# Sus scrofa VAT1, Synaptic vesicle membrane protein VAT-1 homolog

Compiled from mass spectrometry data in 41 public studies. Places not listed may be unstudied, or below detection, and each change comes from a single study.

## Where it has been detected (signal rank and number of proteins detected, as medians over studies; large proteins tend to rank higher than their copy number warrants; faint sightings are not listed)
pituitary gland [rank 49 of 6400 (1 study)]
pancreas [rank 170 of 6500 (2 studies, 120 to 220)]
lung [rank 140 of 2800 (2 studies)]
lung [rank 200 of 4200 (2 studies, 92 to 300)]
airway leukocytes [rank 180 of 2400 (1 study)]
endometrium [rank 260 of 5100 (1 study)]
pancreatic ductal organoids [rank 360 of 8300 (1 study)]
caudate nucleus [rank 310 of 5100 (1 study)]
breast [rank 220 of 2200 (1 study)]
lung upper lobe [rank 290 of 2900 (1 study)]
lung lower lobe [rank 320 of 3200 (1 study)]
longissimus dorsi muscle [rank 400 of 5100 (1 study)]
cerebral cortex [rank 400 of 4600 (1 study)]
anterior pituitary cells [rank 520 of 6400 (1 study)]
vocal fold [rank 280 of 1600 (1 study)]
liver [rank 450 of 3700 (2 studies, 420 to 470)]
IPEC-J2 cells (Sus scrofa with Salmonella enterica) [rank 370 of 2100 (1 study)]
IPEC-J2 cells [rank 400 of 2000 (1 study)]
heart [rank 450 of 2400 (1 study)]
oocytes [rank 380 of 1700 (1 study)]
fermented sausage (Sus scrofa with Lactococcus lactis) [rank 410 of 1900 (1 study)]
peripheral blood mononuclear cells [rank 520 of 2800 (1 study)]
kidney [rank 590 of 3300 (1 study)]
artery [rank 550 of 2100 (1 study)]
sperm [rank 520 of 1500 (2 studies, 370 to 660)]
right atrium [rank 970 of 5200 (1 study)]
left atrium [rank 990 of 5200 (1 study)]
glomerulus [rank 510 of 1400 (1 study)]
small intestine submucosa [rank 500 of 1300 (1 study)]
stomach pylorus [rank 770 of 3000 (1 study)]
left ventricle [rank 1000 of 5000 (1 study)]
stomach fundus [rank 720 of 2400 (1 study)]
heart left ventricle [rank 890 of 3500 (1 study)]
right ventricle [rank 1100 of 5000 (1 study)]
articular cartilage [rank 360 of 520 (1 study)]
proximal colon [rank 940 of 3500 (1 study)]
jejunum [rank 630 of 1300 (1 study)]
skeletal muscle [rank 980 of 3000 (1 study)]
ileum [rank 1100 of 3300 (1 study)]
granulosa cells [rank 1200 of 3700 (2 studies, 1200 to 1300)]
sperm [rank 870 of 1700 (1 study)]
jejunum (Sus scrofa domesticus with Porcine epidemic diarrhea virus) [rank 760 of 1300 (1 study)]
duodenum [rank 1400 of 3500 (1 study)]
jejunum [rank 1700 of 3500 (1 study)]
cecum [rank 1900 of 3500 (1 study)]
distal colon [rank 1900 of 3200 (1 study)]

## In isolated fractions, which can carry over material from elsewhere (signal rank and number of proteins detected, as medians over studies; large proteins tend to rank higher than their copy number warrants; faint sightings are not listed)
seminal plasma, extracellular vesicles [rank 95 of 1700 (3 studies, 43 to 98)]
kidney, cytosol [rank 180 of 1600 (1 study)]
gastric parietal cells, tubulovesicles [rank 230 of 2400 (1 study)]
gastric parietal cells, stimulation-associated vesicles [rank 250 of 2400 (1 study)]
liver, cytosol [rank 210 of 1300 (1 study)]
liver, microsomes [rank 350 of 1800 (1 study)]
liver, microsomes [rank 440 of 1600 (1 study)]
artery, decellularized extracellular matrix [rank 560 of 2400 (1 study)]

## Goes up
Duchenne muscular dystrophy model (DMD exon 52 deletion) vs wild type [skeletal muscle (tibialis cranialis) of 3.5-month-old pigs]: 2.9-fold (n=3)

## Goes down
6 months vs 0 months old, small-body Lijiang pigs [longissimus dorsi muscle of small-body Lijiang pigs]: 2.2-fold (n=3)